Trypanosoma cruzi C4B63_12g195 Uncharacterized protein

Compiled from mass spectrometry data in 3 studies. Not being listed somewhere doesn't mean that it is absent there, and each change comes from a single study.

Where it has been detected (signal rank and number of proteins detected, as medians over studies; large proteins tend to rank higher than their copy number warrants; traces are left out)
trypomastigotes  no. 870 of 2300 (1 study)

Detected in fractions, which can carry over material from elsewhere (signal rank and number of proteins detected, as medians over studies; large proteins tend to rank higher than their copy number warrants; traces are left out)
cultured cells, soluble fraction  no. 180 of 2000 (1 study)

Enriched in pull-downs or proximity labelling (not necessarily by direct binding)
eIF4E3-GFP pull-down vs GFP alone, nutritional stress [tag pull-downs from Trypanosoma cruzi Dm28c epimastigotes expressing GFP-tagged proteins]: 2.3-fold (n=3)